Title: ZSCAN9 – Zinc finger and SCAN domain-containing protein 9, Homo sapiens

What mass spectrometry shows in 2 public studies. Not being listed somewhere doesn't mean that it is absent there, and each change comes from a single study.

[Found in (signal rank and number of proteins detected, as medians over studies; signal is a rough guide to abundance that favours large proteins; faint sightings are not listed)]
- 2-cell embryo [#2800 of 6100 (1 study)]
- germinal vesicle oocytes [#3700 of 6000 (1 study)]

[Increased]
- pro-fibrotic conditions (no bFGF, higher seeding density) vs control (bFGF) [decellularized extracellular matrix deposited by iPSC-derived cardiac fibroblasts]: 5× (n=3)